Outer kinetochore KNL1 complex subunit SPC105 (SPC105), Saccharomyces cerevisiae

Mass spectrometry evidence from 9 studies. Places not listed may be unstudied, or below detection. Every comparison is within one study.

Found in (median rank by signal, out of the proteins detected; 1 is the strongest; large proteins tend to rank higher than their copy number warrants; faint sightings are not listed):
  cultured cells  rank 2600 of 4400 (3 studies, 2000 to 2600)

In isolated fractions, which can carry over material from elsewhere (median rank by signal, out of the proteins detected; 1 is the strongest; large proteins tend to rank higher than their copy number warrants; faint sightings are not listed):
  cultured cells, chromatin  rank 1300 of 4600 (1 study)

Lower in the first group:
  chromatin fraction of alpha-factor G1-arrested Saccharomyces cerevisiae cells | Zeocin vs untreated, in wild-type cells | 1.4× (n=3)

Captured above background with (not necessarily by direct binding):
  affinity purifications of Sgo1-6His-3Flag from Saccharomyces cerevisiae cells arrested in benomyl vs affinity purifications from Saccharomyces cerevisiae cells arrested in benomyl | Sgo1-6His-3Flag pull-down vs untagged control | quantified only in wild-type Sgo1 (n=3)
  anti-FLAG pull-downs of Sgo1-6His-3FLAG from benomyl-arrested Saccharomyces cerevisiae cells vs anti-FLAG pull-downs of untagged Sgo1 from benomyl-arrested Saccharomyces cerevisiae cells | Sgo1-FLAG pull-down vs untagged control | 4.1× (n=5)

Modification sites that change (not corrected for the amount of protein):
  S115 phosphorylation (P53148): Saccharomyces cerevisiae wild-type cells grown in synthetic dextrose complete medium | nitrogen starvation vs exponential growth, wild type | 1.7× lower (n=6)
  S246 phosphorylation (P53148): Saccharomyces cerevisiae wild-type cells grown in synthetic dextrose complete medium | nitrogen starvation vs exponential growth, wild type | 3.3× lower (n=6)
  S329 phosphorylation (P53148): Saccharomyces cerevisiae BY4741 cells | starvation vs exponential growth | 2.1× lower (n=2)
  S353 phosphorylation (P53148): Saccharomyces cerevisiae wild-type cells grown in synthetic dextrose complete medium | nitrogen starvation vs exponential growth, wild type | 2.1× lower (n=6)
  S380 phosphorylation (P53148): Saccharomyces cerevisiae BY4741 cells | starvation vs exponential growth | 4.3× lower (n=2)
  S70 phosphorylation (P53148): Saccharomyces cerevisiae wild-type cells grown in synthetic dextrose complete medium | nitrogen starvation vs exponential growth, wild type | 3.3× lower (n=6)
  T155 phosphorylation (P53148): Saccharomyces cerevisiae wild-type cells grown in synthetic dextrose complete medium | nitrogen starvation vs exponential growth, wild type | 1.9× lower (n=6)
  T235 phosphorylation (P53148): Saccharomyces cerevisiae wild-type cells grown in synthetic dextrose complete medium | nitrogen starvation vs exponential growth, wild type | 2.4× lower (n=6)
  T59 phosphorylation (P53148): Saccharomyces cerevisiae wild-type cells grown in synthetic dextrose complete medium | nitrogen starvation vs exponential growth, wild type | 2× lower (n=6)
  T60 phosphorylation (P53148): Saccharomyces cerevisiae wild-type cells grown in synthetic dextrose complete medium | nitrogen starvation vs exponential growth, wild type | 2.2× lower (n=6)